myomesin-2 (Myom2) in Cavia porcellus

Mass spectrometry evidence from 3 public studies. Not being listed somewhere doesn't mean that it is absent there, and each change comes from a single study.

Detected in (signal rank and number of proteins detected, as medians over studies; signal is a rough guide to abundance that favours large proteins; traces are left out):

* sclera | rank 1600 of 6100 (1 study)
* cochlea | rank 760 of 1300 (1 study)

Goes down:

* aortic constriction plus isoproterenol heart failure vs sham control [left ventricle free wall of guinea pig hearts]: 1.4× (n=4)

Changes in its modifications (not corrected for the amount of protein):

* S1326 phosphorylation (XP_003479758.1): aortic constriction plus isoproterenol heart failure vs sham control [left ventricle free wall of guinea pig hearts]: 1.5× higher (n=4)
* S957 phosphorylation (XP_003479758.1): aortic constriction plus isoproterenol heart failure vs sham control [left ventricle free wall of guinea pig hearts]: 2.2× higher (n=4)
* T1471 phosphorylation (XP_003479758.1): aortic constriction plus isoproterenol heart failure vs sham control [left ventricle free wall of guinea pig hearts]: 1.6× higher (n=4)